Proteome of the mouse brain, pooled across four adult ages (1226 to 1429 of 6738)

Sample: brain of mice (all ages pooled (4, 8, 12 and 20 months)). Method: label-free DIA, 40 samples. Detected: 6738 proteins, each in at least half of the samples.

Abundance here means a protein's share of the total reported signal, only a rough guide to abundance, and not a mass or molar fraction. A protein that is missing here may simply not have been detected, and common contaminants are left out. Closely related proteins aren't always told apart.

Lta4h (Leukotriene A-4 hydrolase) [P24527]: 97 ppm; Cops2 (COP9 signalosome complex subunit 2) [P61202]: 97 ppm; Cops5 (COP9 signalosome complex subunit 5) [O35864]: 97 ppm; Hspa2 (Heat shock-related 70 kDa protein 2) [P17156]: 97 ppm; Gmps (GMP synthase [glutamine-hydrolyzing]) [Q3THK7]: 96 ppm; Cenpv (Centromere protein V) [Q9CXS4]: 96 ppm; Ddx3x (ATP-dependent RNA helicase DDX3X) [Q62167]: 96 ppm; Rnpep (Aminopeptidase B) [Q8VCT3]: 96 ppm; Nisch (Nischarin) [Q80TM9]: 95 ppm; Tfg (TFG protein) [Q9Z1A1]: 95 ppm; Serpinb1a (Leukocyte elastase inhibitor A) [Q9D154]: 95 ppm; Scp2 (Sterol carrier protein 2) [P32020]: 95 ppm; Chchd6 (MICOS complex subunit Mic25) [Q91VN4]: 95 ppm; Dnaja1 (DnaJ homolog subfamily A member 1) [P63037]: 95 ppm; Nlgn2 (Neuroligin-2) [Q69ZK9]: 95 ppm; Ppp5c (Serine/threonine-protein phosphatase 5) [Q60676]: 95 ppm; Scamp1 (Secretory carrier-associated membrane protein 1) [Q8K021]: 95 ppm; Gria3 (Glutamate receptor 3) [Q9Z2W9]: 95 ppm.
Gabrb2 (Gamma-aminobutyric acid receptor subunit beta-2) [P63137]: 95 ppm; Mapre1 (Microtubule-associated protein RP/EB family member 1) [Q61166]: 95 ppm; Mlc1 (Membrane protein MLC1) [Q8VHK5]: 94 ppm; Mal2 (Protein MAL2) [Q8BI08]: 94 ppm; Gsk3a (Glycogen synthase kinase-3 alpha) [Q2NL51]: 94 ppm; Cdh13 (Cadherin-13) [Q9WTR5]: 94 ppm; Srsf2 (Serine/arginine-rich splicing factor 2) [Q62093]: 94 ppm; Septin2 (Septin-2) [P42208]: 94 ppm; Uchl3 (Ubiquitin carboxyl-terminal hydrolase isozyme L3) [Q9JKB1]: 94 ppm; Inpp4a (Inositol polyphosphate-4-phosphatase type I A) [Q9EPW0]: 94 ppm; Rbm3 (RNA-binding protein 3) [O89086]: 94 ppm; Pllp (Plasmolipin) [Q9DCU2]: 94 ppm; Enpp6 (Glycerophosphocholine cholinephosphodiesterase ENPP6) [Q8BGN3]: 94 ppm; Hars1 (Histidine--tRNA ligase, cytoplasmic) [Q61035]: 94 ppm; Cbln1 (Cerebellin-1) [Q9R171]: 94 ppm; Decr1 (2,4-dienoyl-CoA reductase [(3E)-enoyl-CoA-producing], mitochondrial) [Q9CQ62]: 93 ppm; S100a13 (Protein S100-A13) [P97352]: 93 ppm; Psmd2 (26S proteasome non-ATPase regulatory subunit 2) [Q8VDM4]: 93 ppm.
Psmc4 (26S proteasome regulatory subunit 6B) [P54775]: 93 ppm; Snap47 (Synaptosomal-associated protein 47) [Q8R570]: 93 ppm; Dpp10 (Inactive dipeptidyl peptidase 10) [Q6NXK7]: 93 ppm; Afg3l2 (Mitochondrial inner membrane m-AAA protease component AFG3L2) [Q8JZQ2]: 93 ppm; Kctd12 (BTB/POZ domain-containing protein KCTD12) [Q6WVG3]: 93 ppm; Abhd12 (Lysophosphatidylserine lipase ABHD12) [Q99LR1]: 93 ppm; Gria1 (Glutamate receptor 1) [P23818]: 93 ppm; Myo18a (Unconventional myosin-XVIIIa) [Q9JMH9]: 93 ppm; Ppp2r5d (Serine/threonine-protein phosphatase 2A 56 kDa regulatory subunit) [Q7TNL5]: 93 ppm; Tspan7 (Tetraspanin-7) [Q62283]: 92 ppm; Hsd17b12 (Very-long-chain 3-oxoacyl-CoA reductase) [O70503]: 92 ppm; Pacs1 (Phosphofurin acidic cluster sorting protein 1) [Q8K212]: 92 ppm; Caskin1 (Caskin-1) [Q6P9K8]: 92 ppm; Arhgef7 (Rho guanine nucleotide exchange factor 7) [Q9ES28]: 92 ppm; Entpd2 (Ectonucleoside triphosphate diphosphohydrolase 2) [O55026]: 92 ppm; Dync1li2 (Cytoplasmic dynein 1 light intermediate chain 2) [Q6PDL0]: 92 ppm; Hnrnpdl (Heterogeneous nuclear ribonucleoprotein D-like) [Q9Z130]: 92 ppm; Usp14 (Ubiquitin carboxyl-terminal hydrolase 14) [Q9JMA1]: 92 ppm.
Ppa2 (Inorganic pyrophosphatase 2, mitochondrial) [Q91VM9]: 92 ppm; Aldh9a1 (4-trimethylaminobutyraldehyde dehydrogenase) [Q9JLJ2]: 92 ppm; Cdc37 (Hsp90 co-chaperone Cdc37) [Q61081]: 91 ppm; Slc38a3 (Sodium-coupled neutral amino acid transporter 3) [Q9DCP2]: 91 ppm; Dnpep (Aspartyl aminopeptidase) [Q9Z2W0]: 91 ppm; Adss1 (Adenylosuccinate synthetase isozyme 1) [P28650]: 91 ppm; Tmx2 (Thioredoxin-related transmembrane protein 2) [Q9D710]: 91 ppm; Carhsp1 (Calcium-regulated heat stable protein 1) [Q9CR86]: 91 ppm; Clip2 (CAP-Gly domain-containing linker protein 2) [Q9Z0H8]: 91 ppm; Fech (Ferrochelatase, mitochondrial) [P22315]: 91 ppm; Eci1 (Enoyl-CoA delta isomerase 1, mitochondrial) [P42125]: 91 ppm; Txndc17 (Thioredoxin domain-containing protein 17) [Q9CQM5]: 91 ppm; Mat2a (S-adenosylmethionine synthase isoform type-2) [Q3THS6]: 91 ppm; Me1 (NADP-dependent malic enzyme) [P06801]: 91 ppm; Cyth2 (Cytohesin-2) [P63034]: 91 ppm; Prrt1 (Proline-rich transmembrane protein 1) [O35449]: 91 ppm; Pip4k2a (Phosphatidylinositol 5-phosphate 4-kinase type-2 alpha) [O70172]: 91 ppm; Ddx1 (ATP-dependent RNA helicase DDX1) [Q91VR5]: 90 ppm.
Adap1 (ArfGAP with dual PH domains 1) [E9PY16]: 90 ppm; Aspa (Aspartoacylase) [Q8R3P0]: 90 ppm; Pdk2 ([Pyruvate dehydrogenase (acetyl-transferring)] kinase isozyme 2, mitochondrial) [Q9JK42]: 90 ppm; Eif2s1 (Eukaryotic translation initiation factor 2 subunit 1) [Q6ZWX6]: 90 ppm; Rap1a (Ras-related protein Rap-1A) [P62835]: 90 ppm; RTRAF (RNA transcription, translation and transport factor protein) [Q9CQE8]: 90 ppm; Tuba8 (Tubulin alpha-8 chain) [Q9JJZ2]: 90 ppm; Serpinb6 (Serpin B6) [Q60854]: 90 ppm; Zfr (Zinc finger RNA-binding protein) [O88532]: 90 ppm; Tsr2 (Pre-rRNA-processing protein TSR2 homolog) [Q8C8T8]: 90 ppm; Cops6 (COP9 signalosome complex subunit 6) [O88545]: 90 ppm; Plpbp (Pyridoxal phosphate homeostasis protein) [Q9Z2Y8]: 90 ppm; Nceh1 (Neutral cholesterol ester hydrolase 1) [Q8BLF1]: 89 ppm; Slc25a23 (Mitochondrial adenyl nucleotide antiporter SLC25A23) [Q6GQS1]: 89 ppm; Krt18 (Keratin, type I cytoskeletal 18) [P05784]: 89 ppm; Ube2k (Ubiquitin-conjugating enzyme E2 K) [P61087]: 89 ppm; Rab22a (Ras-related protein Rab-22A) [P35285]: 89 ppm; Avl9 (Late secretory pathway protein AVL9 homolog) [Q80U56]: 89 ppm.
Oplah (5-oxoprolinase) [Q8K010]: 89 ppm; Pccb (Propionyl-CoA carboxylase beta chain, mitochondrial) [Q99MN9]: 89 ppm; Nfu1 (NFU1 iron-sulfur cluster scaffold homolog, mitochondrial) [Q9QZ23]: 89 ppm; Map7d1 (MAP7 domain-containing protein 1) [A2AJI0]: 89 ppm; Glrx5 (Glutaredoxin-related protein 5, mitochondrial) [Q80Y14]: 89 ppm; Khdrbs1 (KH domain-containing, RNA-binding, signal transduction-associated protein 1) [Q60749]: 89 ppm; Vma21 (Vacuolar ATPase assembly integral membrane protein Vma21) [Q78T54]: 89 ppm; Clu (Clusterin) [Q06890]: 89 ppm; Pa2g4 (Proliferation-associated protein 2G4) [P50580]: 88 ppm; Eif2s3x (Eukaryotic translation initiation factor 2 subunit 3, X-linked) [Q9Z0N1]: 88 ppm; Omp (Olfactory marker protein) [Q64288]: 88 ppm; Txnrd1 (Thioredoxin reductase 1, cytoplasmic) [Q9JMH6]: 88 ppm; Crkl (Crk-like protein) [P47941]: 88 ppm; Grin1 (Glutamate receptor ionotropic, NMDA 1) [P35438]: 88 ppm; Pcyox1 (Prenylcysteine oxidase 1) [Q9CQF9]: 88 ppm; Fahd2a (Oxaloacetate tautomerase Fahd2a, mitochondrial) [Q3TC72]: 88 ppm; Rab31 (Ras-related protein Rab-31) [Q921E2]: 88 ppm; Rpn2 (Dolichyl-diphosphooligosaccharide--protein glycosyltransferase subunit 2) [Q9DBG6]: 88 ppm.
Asah1 (Acid ceramidase) [Q9WV54]: 88 ppm; Cntn2 (Contactin-2) [Q61330]: 88 ppm; Map2k2 (Dual specificity mitogen-activated protein kinase kinase 2) [Q63932]: 88 ppm; Tprg1l (Tumor protein p63-regulated gene 1-like protein) [Q9DBS2]: 87 ppm; Arhgap35 (Rho GTPase-activating protein 35) [Q91YM2]: 87 ppm; Opa3 (Optic atrophy 3 protein homolog) [Q505D7]: 87 ppm; Tpd52l2 (Tumor protein D54) [Q9CYZ2]: 87 ppm; Scn2a (Sodium channel protein type 2 subunit alpha) [B1AWN6]: 87 ppm; Cacng8 (Voltage-dependent calcium channel gamma-8 subunit) [Q8VHW2]: 87 ppm; Grm2 (Metabotropic glutamate receptor 2) [Q14BI2]: 87 ppm; Ntrk2 (BDNF/NT-3 growth factors receptor) [P15209]: 87 ppm; Cstb (Cystatin-B) [Q62426]: 87 ppm; Elavl4 (ELAV-like protein 4) [Q61701]: 87 ppm; Psmc2 (26S proteasome regulatory subunit 7) [P46471]: 86 ppm; Tln2 (Talin-2) [Q71LX4]: 86 ppm; Tbc1d10b (TBC1 domain family member 10B) [Q8BHL3]: 86 ppm; Dynlt3 (Dynein light chain Tctex-type 3) [P56387]: 86 ppm; Atcay (Caytaxin) [Q8BHE3]: 86 ppm.
Hexb (Beta-hexosaminidase subunit beta) [P20060]: 86 ppm; Srr (Serine racemase) [Q9QZX7]: 86 ppm; Syt7 (Synaptotagmin-7) [Q9R0N7]: 86 ppm; Twf1 (Twinfilin-1) [Q91YR1]: 86 ppm; Acot2 (Acyl-coenzyme A thioesterase 2, mitochondrial) [Q9QYR9]: 86 ppm; Ipo5 (Importin-5) [Q8BKC5]: 86 ppm; Arfgap1 (ADP-ribosylation factor GTPase-activating protein 1) [Q9EPJ9]: 86 ppm; Slc7a10 (Asc-type amino acid transporter 1) [P63115]: 86 ppm; Sparcl1 (SPARC-like protein 1) [P70663]: 85 ppm; Serbp1 (SERPINE1 mRNA-binding protein 1) [Q9CY58]: 85 ppm; Rps24 (Small ribosomal subunit protein eS24) [P62849]: 85 ppm; Dclk2 (Serine/threonine-protein kinase DCLK2) [Q6PGN3]: 85 ppm; Dnajc11 (DnaJ homolog subfamily C member 11) [Q5U458]: 85 ppm; Lypla1 (Acyl-protein thioesterase 1) [P97823]: 85 ppm; Psmc6 (26S proteasome regulatory subunit 10B) [P62334]: 85 ppm; Kbtbd11 (Kelch repeat and BTB domain-containing protein 11) [Q8BNW9]: 85 ppm; Ptpn11 (Tyrosine-protein phosphatase non-receptor type 11) [P35235]: 85 ppm; Rnh1 (Ribonuclease inhibitor) [Q91VI7]: 85 ppm.
Rbbp7 (Histone-binding protein RBBP7) [Q60973]: 85 ppm; Mtdh (Protein LYRIC) [Q80WJ7]: 84 ppm; Mthfd1 (C-1-tetrahydrofolate synthase, cytoplasmic) [Q922D8]: 84 ppm; Mpi (Mannose-6-phosphate isomerase) [Q924M7]: 84 ppm; Akap5 (A-kinase anchor protein 5) [D3YVF0]: 84 ppm; Nudcd2 (NudC domain-containing protein 2) [Q9CQ48]: 84 ppm; Myh9 (Myosin-9) [Q8VDD5]: 84 ppm; Cyb5a (Cytochrome b5) [P56395]: 84 ppm; Oga (Protein O-GlcNAcase) [Q9EQQ9]: 84 ppm; Dusp3 (Dual specificity protein phosphatase 3) [Q9D7X3]: 84 ppm; Appl1 (DCC-interacting protein 13-alpha) [Q8K3H0]: 84 ppm; Nap1l1 (Nucleosome assembly protein 1-like 1) [P28656]: 84 ppm; Wdr48 (WD repeat-containing protein 48) [Q8BH57]: 83 ppm; Mob4 (MOB-like protein phocein) [Q6PEB6]: 83 ppm; Prep (Prolyl endopeptidase) [Q9QUR6]: 83 ppm; C1qb (Complement C1q subcomponent subunit B) [P14106]: 83 ppm; Ptprd (Receptor-type tyrosine-protein phosphatase delta) [Q64487]: 83 ppm; Lonp1 (Lon protease homolog, mitochondrial) [Q8CGK3]: 83 ppm.
Snrnp70 (U1 small nuclear ribonucleoprotein 70 kDa) [Q62376]: 83 ppm; Ap1m1 (AP-1 complex subunit mu-1) [P35585]: 83 ppm; Actn4 (Alpha-actinin-4) [P57780]: 83 ppm; Ca14 (Carbonic anhydrase 14) [Q9WVT6]: 83 ppm; Agap3 (Arf-GAP with GTPase, ANK repeat and PH domain-containing protein 3) [Q8VHH5]: 83 ppm; Mrpl12 (Large ribosomal subunit protein bL12m) [Q9DB15]: 83 ppm; Itpa (Inosine triphosphate pyrophosphatase) [Q9D892]: 83 ppm; Ap3m2 (AP-3 complex subunit mu-2) [Q8R2R9]: 83 ppm; Nudc (Nuclear migration protein nudC) [O35685]: 83 ppm; Nnt (NAD(P) transhydrogenase, mitochondrial) [Q61941]: 83 ppm, seen in 39 of 40; Inpp5a (Inositol polyphosphate-5-phosphatase A) [Q7TNC9]: 83 ppm; Gnl1 (Guanine nucleotide-binding protein-like 1) [P36916]: 83 ppm; Pcdh1 (Protocadherin 1) [F7BJK1]: 83 ppm; Nmral1 (NmrA-like family domain-containing protein 1) [Q8K2T1]: 83 ppm; Tjp2 (Tight junction protein 2) [Q9Z0U1]: 82 ppm; Numbl (Numb-like protein) [O08919]: 82 ppm; Eloc (Elongin-C) [P83940]: 82 ppm; Glrx3 (Glutaredoxin-3) [Q9CQM9]: 82 ppm.
Nrxn3 (Neurexin-3) [Q6P9K9]: 82 ppm; Ralb (Ras-related protein Ral-B) [Q9JIW9]: 82 ppm; Usp9x (Ubiquitin carboxyl-terminal hydrolase 9X) [P70398]: 82 ppm; Psmd7 (26S proteasome non-ATPase regulatory subunit 7) [P26516]: 82 ppm; Nt5dc3 (5'-nucleotidase domain-containing protein 3) [Q3UHB1]: 82 ppm; Rab5b (Ras-related protein Rab-5B) [P61021]: 82 ppm; Smap1 (Stromal membrane-associated protein 1) [Q91VZ6]: 82 ppm; Kif1a (Kinesin-like protein KIF1A) [P33173]: 82 ppm; Kif1c (Kinesin-like protein KIF1C) [O35071]: 81 ppm; Nif3l1 (NIF3-like protein 1) [Q9EQ80]: 81 ppm; Fkbp4 (Peptidyl-prolyl cis-trans isomerase FKBP4) [P30416]: 81 ppm; Gabbr2 (Gamma-aminobutyric acid type B receptor subunit 2) [Q80T41]: 81 ppm; Aifm1 (Apoptosis-inducing factor 1, mitochondrial) [Q9Z0X1]: 81 ppm; Gpx1 (Glutathione peroxidase 1) [P11352]: 81 ppm; Dlg3 (Disks large homolog 3) [P70175]: 81 ppm; Adss2 (Adenylosuccinate synthetase isozyme 2) [P46664]: 81 ppm; Ppp1r14a (Protein phosphatase 1 regulatory subunit 14A) [Q91VC7]: 81 ppm; Acyp2 (Acylphosphatase-2) [P56375]: 80 ppm.
Scn2b (Sodium channel regulatory subunit beta-2) [Q56A07]: 80 ppm; Camk4 (Calcium/calmodulin-dependent protein kinase type IV) [P08414]: 80 ppm; Psmd11 (26S proteasome non-ATPase regulatory subunit 11) [Q8BG32]: 80 ppm; Diras1 (GTP-binding protein Di-Ras1) [Q91Z61]: 80 ppm; Psmc5 (26S proteasome regulatory subunit 8) [P62196]: 80 ppm; Psmd14 (26S proteasome non-ATPase regulatory subunit 14) [O35593]: 80 ppm.